Sus scrofa RPL36 (60S ribosomal protein L36) [A0A8W4FBD1]

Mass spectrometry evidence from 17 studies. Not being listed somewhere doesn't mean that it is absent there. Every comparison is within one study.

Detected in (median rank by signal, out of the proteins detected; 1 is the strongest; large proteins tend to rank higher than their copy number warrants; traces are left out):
pancreas | #180 of 6500 (2 studies, 44 to 310)
pancreatic ductal organoids | #210 of 8300 (1 study)
pituitary gland | #350 of 6400 (1 study)
lung | #190 of 920 (1 study)
lung | #590 of 6100 (1 study)
skeletal muscle | #710 of 3000 (1 study)
peripheral blood mononuclear cells | #690 of 2800 (1 study)
left ventricle | #970 of 5000 (1 study)
right ventricle | #1000 of 5000 (1 study)
liver | #670 of 1900 (1 study)
right atrium | #1200 of 5200 (1 study)
left atrium | #1200 of 5200 (1 study)
heart | #1000 of 2400 (1 study)
airway leukocytes | #1000 of 2400 (1 study)
longissimus dorsi muscle | #1900 of 5100 (1 study)
anterior pituitary cells | #2200 of 6400 (1 study)
fermented sausage (Sus scrofa with Lactococcus lactis) | #1300 of 1900 (1 study)
caudate nucleus | #2200 of 5100 (1 study)
cerebral cortex | #2300 of 4600 (1 study)

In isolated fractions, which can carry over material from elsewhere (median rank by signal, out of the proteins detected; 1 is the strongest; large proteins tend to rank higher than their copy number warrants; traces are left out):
liver, microsomes | #140 of 1800 (1 study)